# Zymomonas mobilis ZM4 proteome response to 0.15 M isobutanol in minimal medium (1 to 255 of 510)

Zymomonas mobilis ZM4 is a glucose-fermenting, ethanol-producing bacterium of interest for making biofuels such as isobutanol. Here it was grown anaerobically in glucose minimal medium with 0.15 M isobutanol, a concentration that markedly slows growth, or without isobutanol, and whole-cell proteomes from mid-exponential cultures were compared by label-free LC–MS/MS. Isobutanol partitions into membranes and disrupts their integrity.

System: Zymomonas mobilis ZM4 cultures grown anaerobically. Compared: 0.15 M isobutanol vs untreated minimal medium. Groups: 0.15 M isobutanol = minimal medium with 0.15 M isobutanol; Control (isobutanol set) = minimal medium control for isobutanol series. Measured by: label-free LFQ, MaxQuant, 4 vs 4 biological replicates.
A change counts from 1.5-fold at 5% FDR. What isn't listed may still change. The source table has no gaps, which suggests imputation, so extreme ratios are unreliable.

Of 1432 proteins compared, 273 were higher and 237 lower in “0.15 M isobutanol” than in “Control (isobutanol set)”.

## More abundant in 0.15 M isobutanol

| id | protein | factor | same direction in | q |
| --- | --- | --- | --- | --- |
| ZMO0101 | NAD-dependent epimerase/dehydratase | 90× | 4/4 | 3e-09 |
| ZMO1920 | Sulfur globule protein | 16× | 4/4 | 0.0001 |
| ZMO1449 | Mannitol dehydrogenase domain protein | 11× | 4/4 | 2e-05 |
| ZMOp218 |  | 9.5× | 4/4 | 0.001 |
| ZMO1373 | Uncharacterized protein | 8× | 4/4 | 4e-09 |
| ZMO0989 | Heat shock protein Hsp20 | 7.5× | 4/4 | 3e-08 |
| ZMO1581 | Antibiotic biosynthesis monooxygenase | 7.3× | 4/4 | 1e-05 |
| ZMO0282 | Efflux transporter, RND family, MFP subunit | 7× | 4/4 | 9e-08 |
| ZMO1576 | Short-chain dehydrogenase/reductase SDR | 6.8× | 4/4 | 3e-09 |
| ZMO0285 | RND efflux system, outer membrane lipoprotein, NodT family | 6.8× | 4/4 | 2e-08 |
| ZMO1857 | Transcriptional regulator, LysR family | 6.5× | 4/4 | 0.001 |
| ZMO1064 | Phage shock protein B | 6.3× | 4/4 | 4e-05 |
| ZMO1705 | Thioredoxin domain protein | 6.1× | 4/4 | 1e-08 |
| ZMO1065 | Phage shock protein C, PspC | 5.9× | 4/4 | 8e-07 |
| ZMO0290 | DUF445 domain-containing protein | 5.9× | 4/4 | 0.0003 |
| ZMO1047 | Phosphate-binding protein PstS | 5.7× | 4/4 | 3e-09 |
| ZMO1063 | Phage shock protein A, PspA | 5.3× | 4/4 | 7e-07 |
| ZMO1424 |  | 5.3× | 4/4 | 7e-09 |
| ZMO1547 | Transcriptional regulator, TetR family | 5× | 4/4 | 3e-07 |
| uvrA | UvrABC system protein A | 4.9× | 4/4 | 3e-09 |
| ZMO1842 | FAD:protein FMN transferase | 4.9× | 4/4 | 1e-07 |
| ZMO1721 | Glyoxalase/bleomycin resistance protein/dioxygenase | 4.7× | 4/4 | 8e-08 |
| ZMO0694 | YfdX protein | 4.6× | 4/4 | 9e-08 |
| ZMO1992 | Carboxymethylenebutenolidase | 4.3× | 4/4 | 6e-08 |
| ZMO0174 | SnoaL | 4.2× | 4/4 | 2e-07 |
| ZMO0283 | Efflux pump membrane transporter | 4.1× | 4/4 | 5e-05 |
| uvrC | UvrABC system protein C | 4× | 4/4 | 9e-05 |
| ZMOp108 |  | 4× | 4/4 | 5e-07 |
| ZMO0331 | Murein endopeptidase K | 4× | 4/4 | 0.0007 |
| ZMO1549 | BolA family protein | 3.7× | 4/4 | 0.0003 |
| ZMO0432 | Arginase/agmatinase/formiminoglutamase | 3.7× | 4/4 | 2e-07 |
| ZMO0031 | TonB-dependent receptor | 3.6× | 4/4 | 0.006 |
| ZMO1485 | Deoxyguanosinetriphosphate triphosphohydrolase | 3.5× | 4/4 | 1e-08 |
| trpR | NAD(P)H dehydrogenase (quinone) | 3.4× | 4/4 | 4e-08 |
| ZMO1045 | Phosphate-selective porin O and P | 3.4× | 4/4 | 0.007 |
| ZMO0233 | SnoaL-like domain-containing protein | 3.4× | 4/4 | 2e-07 |
| ZMO0257 | Two component transcriptional regulator, winged helix family | 3.4× | 4/4 | 2e-08 |
| ZMO1033 | Cyclopropane-fatty-acyl-phospholipid synthase | 3.3× | 4/4 | 1e-08 |
| ZMO0753 | Glutaredoxin | 3.3× | 4/4 | 4e-07 |
| ZMO1993 | Alcohol dehydrogenase GroES domain protein | 3.3× | 4/4 | 4e-08 |
| hslV | ATP-dependent protease subunit HslV | 3.1× | 4/4 | 5e-08 |
| ZMO0819 | UDP-glucose 6-dehydrogenase | 3.1× | 4/4 | 2e-08 |
| hrcA | Heat-inducible transcription repressor HrcA | 3.1× | 4/4 | 9e-05 |
| ZMO1690 | Chaperone DnaJ domain protein | 3× | 4/4 | 8e-08 |
| ZMO0179 | fructose-bisphosphate aldolase | 3× | 4/4 | 2e-08 |
| rpoH | RNA polymerase sigma factor RpoH | 3× | 4/4 | 2e-08 |
| ZMO0486 | FAS1-like dehydratase domain-containing protein | 3× | 4/4 | 2e-08 |
| ZMO1738 | Two component transcriptional regulator, LytTR family | 2.9× | 4/4 | 7e-09 |
| mutM | Formamidopyrimidine-DNA glycosylase | 2.9× | 4/4 | 4e-08 |
| ZMO1385 | Toxic anion resistance family protein | 2.9× | 4/4 | 4e-08 |
| ZMO0215 | 5-formyltetrahydrofolate cyclo-ligase | 2.9× | 4/4 | 2e-07 |
| clpP | ATP-dependent Clp protease proteolytic subunit | 2.9× | 4/4 | 2e-07 |
| ZMO1344 | Aldo/keto reductase | 2.9× | 4/4 | 4e-08 |
| ZMO1885 | NADH:flavin oxidoreductase/NADH oxidase | 2.9× | 4/4 | 3e-08 |
| ZMO1060 | Superoxide dismutase | 2.8× | 4/4 | 1e-06 |
| ZMO2041 |  | 2.8× | 4/4 | 3e-08 |
| groES | Co-chaperonin GroES | 2.8× | 4/4 | 2e-06 |
| ZMO1969 | Sel1 domain protein repeat-containing protein | 2.8× | 4/4 | 3e-08 |
| ZMO1158 | Aspartate racemase | 2.7× | 4/4 | 1e-05 |
| ZMO0922 | Helix-turn-helix domain-containing protein | 2.7× | 4/4 | 3e-06 |
| ZMOp222 |  | 2.7× | 4/4 | 0.008 |
| ZMO1844 | Oxidoreductase domain protein | 2.7× | 4/4 | 2e-08 |
| ZMO0921 | Uncharacterized protein | 2.7× | 4/4 | 5e-08 |
| ZMOp219 |  | 2.6× | 4/4 | 3e-05 |
| ZMO0805 | NLP/P60 protein | 2.6× | 4/4 | 7e-08 |
| ZMO1780 | Antibiotic biosynthesis monooxygenase | 2.6× | 4/4 | 2e-05 |
| ZMO0247 | Heat shock protein HslVU, ATPase subunit HslU | 2.6× | 4/4 | 4e-08 |
| ZMO1767 | UTP--glucose-1-phosphate uridylyltransferase | 2.6× | 4/4 | 3e-08 |
| ZMOp408 |  | 2.6× | 4/4 | 1e-07 |
| ZMO0485 | Acyl-CoA dehydrogenase domain protein | 2.6× | 4/4 | 3e-08 |
| ZMO0513 | Phosphoesterase PA-phosphatase related protein | 2.6× | 4/4 | 0.0007 |
| ZMO1874 | BolA family protein | 2.6× | 4/4 | 1e-06 |
| ZMO1325 | Nucleotide-binding protein ZMO1325 | 2.6× | 4/4 | 6e-08 |
| ZMO1386 | 5-bromo-4-chloroindolyl phosphate hydrolysis protein | 2.5× | 4/4 | 9e-07 |
| pgi | Glucose-6-phosphate isomerase | 2.5× | 4/4 | 8e-09 |
| glmS | Glutamine--fructose-6-phosphate aminotransferase [isomerizing] | 2.5× | 4/4 | 6e-08 |
| ddh | 2-hydroxyacid dehydrogenase homolog | 2.5× | 4/4 | 2e-06 |
| ZMO0059 | Glycerate kinase | 2.5× | 4/4 | 4e-06 |
| ZMO1352 | Inner membrane protein YbhL | 2.5× | 4/4 | 2e-05 |
| ZMO1350 | Molybdopterin binding domain protein | 2.5× | 4/4 | 2e-07 |
| ZMO0693 | OsmC family protein | 2.5× | 4/4 | 2e-07 |
| ZMO1872 | DUF4230 domain-containing protein | 2.5× | 4/4 | 4e-06 |
| ZMO1873 | Glutaredoxin | 2.5× | 4/4 | 1e-06 |
| ZMO0798 | RND efflux system, outer membrane lipoprotein, NodT family | 2.5× | 4/4 | 1e-05 |
| ZMO0443 | Ribonucleoside-diphosphate reductase subunit beta | 2.4× | 4/4 | 9e-08 |
| ZMO0487 | HpcH/HpaI aldolase | 2.4× | 4/4 | 2e-07 |
| ZMO0511 | Uncharacterized acyl-CoA thioester hydrolase ZMO0511 | 2.4× | 4/4 | 4e-06 |
| frk | Fructokinase | 2.4× | 4/4 | 3e-08 |
| ZMOp409 |  | 2.4× | 4/4 | 1e-06 |
| ZMO1392 | DUF2141 domain-containing protein | 2.4× | 4/4 | 4e-07 |
| dnaK | Chaperone protein DnaK | 2.4× | 4/4 | 5e-08 |
| ZMO0038 |  | 2.4× | 4/4 | 2e-06 |
| ZMO0122 | Uncharacterized protein | 2.4× | 4/4 | 2e-06 |
| ZMOp204 |  | 2.4× | 4/4 | 6e-08 |
| ZMO1984 | Aldo/keto reductase | 2.4× | 4/4 | 6e-08 |
| ZMO1466 | Alpha/beta hydrolase fold protein | 2.3× | 4/4 | 2e-05 |
| ZMO0160 | Thioesterase superfamily protein | 2.3× | 4/4 | 4e-07 |
| adhB | Alcohol dehydrogenase 2 | 2.3× | 4/4 | 4e-08 |
| ZMO0974 | Hopanoid biosynthesis associated protein HpnK | 2.3× | 4/4 | 5e-07 |
| ZMO1853 | Dihydrodipicolinate synthetase | 2.3× | 4/4 | 0.02 |
| ZMO0236 | Iron-sulfur cluster carrier protein | 2.3× | 4/4 | 4e-07 |
| ZMOp109 |  | 2.3× | 4/4 | 0.0002 |
| uvrB | UvrABC system protein B | 2.3× | 4/4 | 5e-08 |
| groEL | Chaperonin GroEL | 2.3× | 4/4 | 7e-07 |
| ZMO0442 | HAD-superfamily hydrolase, subfamily IA, variant 3 | 2.2× | 4/4 | 2e-07 |
| phoU | Phosphate-specific transport system accessory protein PhoU homolog | 2.2× | 4/4 | 2e-05 |
| ZMO1133 | Carbonic anhydrase | 2.2× | 4/4 | 3e-08 |
| ZMO0327 | Sulfurtransferase | 2.2× | 4/4 | 7e-08 |
| ZMO0234 | Probable periplasmic serine endoprotease DegP-like | 2.2× | 4/4 | 5e-08 |
| ZMO1660 | Rap1a immunity protein domain-containing protein | 2.2× | 4/4 | 0.0009 |
| ZMO0801 | Secretion protein HlyD family protein | 2.2× | 4/4 | 5e-05 |
| ZMO1918 |  | 2.2× | 4/4 | 9e-07 |
| ZMO0394 | Uncharacterized protein | 2.2× | 4/4 | 0.01 |
| grpE | Protein GrpE | 2.2× | 4/4 | 5e-07 |
| ZMO1679 | AMP nucleosidase | 2.2× | 4/4 | 2e-06 |
| ZMO1735 | Glycosyl transferase group 1 | 2.1× | 4/4 | 2e-05 |
| ZMO0964 | RND efflux system, outer membrane lipoprotein, NodT family | 2.1× | 4/4 | 1e-07 |
| ZMO0062 | Aldo/keto reductase | 2.1× | 4/4 | 8e-07 |
| ZMO0734 |  | 2.1× | 4/4 | 2e-07 |
| ZMO1222 | 3-oxoacyl-[acyl-carrier-protein] reductase | 2.1× | 4/4 | 8e-07 |
| ZMO0085 | Methyl-accepting chemotaxis sensory transducer | 2.1× | 4/4 | 6e-05 |
| ZMO0490 | Oligopeptidase B | 2.1× | 4/4 | 2e-07 |
| ZMO0298 | Uncharacterized protein | 2× | 4/4 | 4e-08 |
| ZMO1374 | NAD-dependent epimerase/dehydratase | 2× | 4/4 | 3e-08 |
| ZMO1334 | YceI family protein | 2× | 4/4 | 1e-05 |
| ZMO1034 | Calcium-binding EF-hand-containing protein | 2× | 4/4 | 2e-05 |
| ZMO1861 | 2-nitropropane dioxygenase NPD | 2× | 4/4 | 4e-07 |

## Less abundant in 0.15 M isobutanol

| gene | description | factor | same direction in | q |
| --- | --- | --- | --- | --- |
| ZMO1040 | TonB-dependent receptor | 32× | 4/4 | 5e-05 |
| ZMOp126 |  | 22× | 4/4 | 0.03 |
| ZMO0188 | TonB-dependent siderophore receptor | 22× | 4/4 | 2e-05 |
| ZMO0026 | Sel1 domain protein repeat-containing protein | 19× | 4/4 | 2e-05 |
| ZMO0664 | Dicarboxylate transport domain-containing protein | 12× | 4/4 | 9e-05 |
| ZMO0979 | TonB-dependent receptor | 11× | 4/4 | 1e-05 |
| ZMO1976 | Secreted protein | 11× | 4/4 | 6e-07 |
| ZMO0919 | diguanylate cyclase | 9.1× | 4/4 | 2e-05 |
| ZMO0561 | TonB-dependent receptor plug | 8.4× | 4/4 | 2e-05 |
| ZMO0560 | Aminotransferase class I and II | 8.2× | 4/4 | 5e-07 |
| ZMO1167 | Peptidase S15 | 7.1× | 4/4 | 2e-07 |
| ZMO0387 | Phage major head protein | 6.7× | 4/4 | 0.002 |
| ZMO1571 | Cytochrome bd ubiquinol oxidase subunit I | 6.7× | 4/4 | 2e-06 |
| ZMO0001 | TonB-dependent receptor plug | 6.7× | 4/4 | 0.0006 |
| ZMO0902 | TonB-dependent receptor | 6.4× | 4/4 | 0.0008 |
| ZMO0830 | Probable peptidoglycan glycosyltransferase FtsW | 6.2× | 4/4 | 0.05 |
| ZMO0609 | Flagellar basal-body rod protein FlgG | 6.1× | 4/4 | 3e-07 |
| ZMO0002 | Aminotransferase class I and II | 5.5× | 4/4 | 0.0001 |
| ZMO0868 | Hopene-associated glycosyltransferase HpnB | 5.3× | 4/4 | 7e-06 |
| dnaA | Chromosomal replication initiator protein DnaA | 5.2× | 4/4 | 0.0002 |
| ZMO1439 | Nitrilase/cyanide hydratase and apolipoprotein N-acyltransferase | 4.9× | 4/4 | 1e-05 |
| ZMO1461 | Aminoglycoside phosphotransferase | 4.7× | 4/4 | 0.001 |
| ZMO0624 |  | 4.7× | 4/4 | 0.0004 |
| ZMO0128 | TonB-dependent receptor | 4.7× | 4/4 | 4e-08 |
| ZMO1268 | DNA-binding MarR family transcriptional regulator | 4.7× | 4/4 | 0.0004 |
| shc | Squalene--hopene cyclase | 4.6× | 4/4 | 3e-05 |
| sacB | Levansucrase | 4.6× | 4/4 | 2e-07 |
| ZMO0361 | Transporter | 4.5× | 4/4 | 7e-08 |
| ZMO1432 | Fusaric acid resistance protein conserved region | 4.5× | 4/4 | 0.0001 |
| phoC | Acid phosphatase | 4.4× | 4/4 | 1e-07 |
| ZMO1417 | DEAD/DEAH box helicase domain protein | 4.4× | 4/4 | 3e-06 |
| ZMO0565 | ATP-dependent helicase HrpB | 4.3× | 4/4 | 8e-05 |
| ZMO1265 | Metal-binding protein | 4.3× | 4/4 | 7e-06 |
| ZMO1568 | TonB-dependent receptor | 4.3× | 4/4 | 0.0009 |
| ZMO1475 | TonB-dependent receptor plug | 4.2× | 4/4 | 7e-07 |
| ZMO0611 | Flagellar hook protein FlgE | 4.2× | 4/4 | 4e-07 |
| ZMO0719 | Lytic transglycosylase catalytic | 4.2× | 4/4 | 0.003 |
| ZMO1462 | Thiamine pyrimidine synthase | 4× | 4/4 | 1e-05 |
| ZMO1260 | TonB-dependent receptor | 4× | 4/4 | 0.002 |
| ZMO0912 | DUF885 domain-containing protein | 3.9× | 4/4 | 1e-07 |
| ZMO1231 | Single-stranded-DNA-specific exonuclease RecJ | 3.9× | 4/4 | 0.0001 |
| ZMO0137 | Sel1 domain protein repeat-containing protein | 3.9× | 4/4 | 6e-06 |
| ZMO0399 | Peptidase S74 domain-containing protein | 3.8× | 4/4 | 0.0007 |
| ZMO1593 | Peptidase M61 domain protein | 3.7× | 4/4 | 3e-08 |
| ZMO0770 | Magnesium transporter MgtE | 3.7× | 4/4 | 6e-05 |
| ZMO0597 | Uncharacterized protein | 3.7× | 4/4 | 0.008 |
| ZMO1291 | Peptidase S10 serine carboxypeptidase | 3.7× | 4/4 | 4e-07 |
| flgI | Flagellar P-ring protein | 3.6× | 4/4 | 3e-05 |
| ZMO0083 | Chemotaxis protein CheA | 3.6× | 4/4 | 0.0002 |
| ZMO1814 |  | 3.5× | 4/4 | 0.02 |
| ZMO0605 | Flagellar hook-associated protein 1 | 3.5× | 4/4 | 2e-08 |
| ZMO1264 | Mandelate racemase/muconate lactonizing protein | 3.5× | 4/4 | 1e-07 |
| ZMO1676 | DUF721 domain-containing protein | 3.5× | 4/4 | 0.001 |
| ZMO1522 | TonB-dependent receptor | 3.5× | 4/4 | 3e-06 |
| ZMO1749 | VacJ family lipoprotein | 3.4× | 4/4 | 4e-06 |
| ZMO0614 | Flagellar basal body rod protein FlgB | 3.4× | 4/4 | 2e-05 |
| ZMO1463 | TonB-dependent receptor | 3.3× | 4/4 | 0.0008 |
| flgH | Flagellar L-ring protein | 3.3× | 4/4 | 1e-06 |
| ZMO0610 | Flagellar basal-body rod protein FlgF | 3.2× | 4/4 | 3e-07 |
| ZMO1105 | histidine kinase | 3.2× | 4/4 | 3e-07 |
| ZMO1174 | Surface antigen (D15) | 3.2× | 4/4 | 0.0003 |
| ZMO1788 | Uncharacterized protein | 3.2× | 4/4 | 0.01 |
| ZMO1932 | Uncharacterized protein | 3.2× | 4/4 | 0.008 |
| ZMO1569 | Pyruvate formate-lyase-activating enzyme | 3.1× | 4/4 | 0.002 |
| ZMO1005 | Methyltransferase | 3.1× | 4/4 | 0.0001 |
| ZMO0992 | Peptidase S10 serine carboxypeptidase | 3.1× | 4/4 | 3e-05 |
| ZMO0794 | Prolyl oligopeptidase | 3.1× | 4/4 | 5e-07 |
| ZMO1026 | Uncharacterized protein | 3× | 4/4 | 0.0002 |
| ZMO0767 | Uncharacterized protein | 3× | 4/4 | 7e-07 |
| rimO | Ribosomal protein uS12 methylthiotransferase RimO | 2.9× | 4/4 | 5e-07 |
| ZMO0145 | Peptidase M28 | 2.9× | 4/4 | 2e-07 |
| ZMO1102 | histidine kinase | 2.9× | 4/4 | 0.02 |
| ZMO1055 | Diguanylate cyclase/phosphodiesterase | 2.9× | 4/4 | 0.0003 |
| ZMO1389 | Cytochrome c biogenesis protein transmembrane region | 2.8× | 4/4 | 2e-05 |
| ZMO0133 | Sel1 domain protein repeat-containing protein | 2.8× | 4/4 | 0.0004 |
| ZMO1261 | Extracellular solute-binding protein family 3 | 2.8× | 4/4 | 0.01 |
| dxs1 | 1-deoxy-D-xylulose-5-phosphate synthase 1 | 2.7× | 4/4 | 4e-07 |
| ZMO1198 | 5-aminolevulinate synthase | 2.6× | 4/4 | 9e-08 |
| ZMO1018 | Phospholipid/cholesterol/gamma-HCH transport system permease protein | 2.6× | 4/4 | 2e-05 |
| ZMO1563 | Salt-induced outer membrane protein | 2.6× | 4/4 | 2e-06 |
| ZMO1986 | TonB-dependent receptor plug | 2.5× | 4/4 | 0.02 |
| ZMO1497 | Amino acid permease-associated region | 2.5× | 4/4 | 0.03 |
| ZMO1127 | tRNA-dihydrouridine synthase | 2.5× | 4/4 | 0.0001 |
| ZMO1085 | Cellulose synthase operon C domain protein | 2.5× | 4/4 | 2e-06 |
| ZMO0631 | Sigma54 specific transcriptional regulator, Fis family | 2.5× | 4/4 | 0.03 |
| ZMO0636 | Flagellar assembly protein FliH | 2.4× | 4/4 | 7e-07 |
| ZMOp124 |  | 2.4× | 4/4 | 7e-07 |
| ZMO1020 | ornithine decarboxylase | 2.4× | 4/4 | 0.0007 |
| ZMO0604 | Flagellin domain protein | 2.4× | 4/4 | 2e-07 |
| rimP | Ribosome maturation factor RimP | 2.4× | 4/4 | 4e-07 |
| ZMO1283 | Transcriptional regulator, LacI family | 2.4× | 4/4 | 4e-08 |
| ZMO0652 | Flagellar secretion chaperone FliS | 2.4× | 4/4 | 1e-05 |
| ZMO1355 | ABC transporter related protein | 2.4× | 4/4 | 4e-06 |
| ZMO1287 | Glycosyl transferase group 1 | 2.4× | 4/4 | 1e-06 |
| ZMO0637 | Flagellum-specific ATP synthase | 2.3× | 4/4 | 5e-07 |
| ZMO0825 | Peptidoglycan glycosyltransferase | 2.3× | 4/4 | 0.01 |
| ZMO1081 | CobQ/CobB/MinD/ParA nucleotide binding domain-containing protein | 2.3× | 4/4 | 2e-07 |
| ZMO0011 | RiboL-PSP-HEPN domain-containing protein | 2.3× | 4/4 | 1e-06 |
| ZMO1683 | L-asparaginase, type II | 2.3× | 4/4 | 2e-06 |
| ZMO1117 | Glutamate synthase [NADPH] large chain | 2.3× | 4/4 | 2e-08 |
| ZMO1959 | Apolipoprotein A1/A4/E | 2.3× | 4/4 | 5e-06 |
| ZMO0223 | Putative auto-transporter adhesin head GIN domain-containing protein | 2.3× | 4/4 | 0.0007 |
| ZMO1511 | DUF4167 domain-containing protein | 2.2× | 4/4 | 2e-07 |
| thiC | Phosphomethylpyrimidine synthase | 2.2× | 4/4 | 2e-07 |
| ZMO1251 | DUF3617 family protein | 2.2× | 4/4 | 1e-05 |
| ZMO1113 | FAD-dependent pyridine nucleotide-disulfide oxidoreductase | 2.2× | 4/4 | 0.0002 |
| ZMOp334 |  | 2.2× | 4/4 | 0.004 |
| gfo | Glucose--fructose oxidoreductase | 2.2× | 4/4 | 4e-08 |
| ZMO0911 | Polysaccharide export protein | 2.2× | 4/4 | 4e-05 |
| kup | Probable potassium transport system protein Kup | 2.2× | 4/4 | 0.0001 |
| ZMO0886 | DUF192 domain-containing protein | 2.2× | 4/4 | 7e-05 |
| rpsN | Small ribosomal subunit protein uS14 | 2.1× | 4/4 | 0.0001 |
| miaB | tRNA-2-methylthio-N(6)-dimethylallyladenosine synthase | 2.1× | 4/4 | 2e-07 |
| ZMO1812 |  | 2.1× | 4/4 | 2e-07 |
| mutS | DNA mismatch repair protein MutS | 2.1× | 4/4 | 6e-07 |
| ZMO1712 | Peptidyl-prolyl cis-trans isomerase | 2.1× | 4/4 | 5e-06 |
| ZMO0537 |  | 2.1× | 4/4 | 0.0004 |
| ZMO0578 | Sodium:dicarboxylate symporter | 2.1× | 4/4 | 0.006 |
| ZMO1116 | Glutamate synthase, small subunit | 2.1× | 4/4 | 2e-08 |
| murD | UDP-N-acetylmuramoylalanine--D-glutamate ligase | 2.1× | 4/4 | 1e-07 |
| ZMO0925 | Cold-shock DNA-binding domain protein | 2× | 4/4 | 1e-05 |
| ZMO1730 | serine O-acetyltransferase | 2× | 4/4 | 1e-05 |
| ZMO0509 | Uncharacterized protein | 2× | 4/4 | 0.0004 |
| ZMO1808 | Uncharacterized protein | 2× | 4/4 | 1e-05 |
| ZMO1908 | SmpA/OmlA domain protein | 2× | 4/4 | 0.0003 |
| ZMO0153 | Probable transcriptional regulatory protein ZMO0153 | 2× | 4/4 | 3e-08 |
| ZMO1671 | Uncharacterized protein | 2× | 4/4 | 0.0001 |
| ZMO0907 | Glucans biosynthesis glucosyltransferase H | 2× | 4/4 | 0.0007 |

The phage shock proteins PspA, PspB and PspC, which protect inner-membrane integrity, rise five- to six-fold, along with RND efflux components, Hsp20 and UvrA/UvrC. Many TonB-dependent receptors fall sharply, as do flagellar rod protein FlgG and the hopanoid enzymes squalene–hopene cyclase and HpnB. Because this dose strongly inhibits growth, part of the change may reflect slower growth rather than a specific response to the solvent.